# FKBP2 peptidylprolyl isomerase, Macaca fascicularis

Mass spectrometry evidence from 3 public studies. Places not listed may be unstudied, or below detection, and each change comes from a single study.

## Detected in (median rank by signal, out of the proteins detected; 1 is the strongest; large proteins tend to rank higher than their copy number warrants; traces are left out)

liver	no. 570 of 4300 (1 study)
spinal cord	no. 1400 of 5200 (1 study)
cerebral cortex	no. 1700 of 5300 (1 study)

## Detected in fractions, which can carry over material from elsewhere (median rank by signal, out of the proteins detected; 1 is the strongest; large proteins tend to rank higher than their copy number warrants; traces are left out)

cerebral cortex, synaptosomes	no. 190 of 7900 (1 study)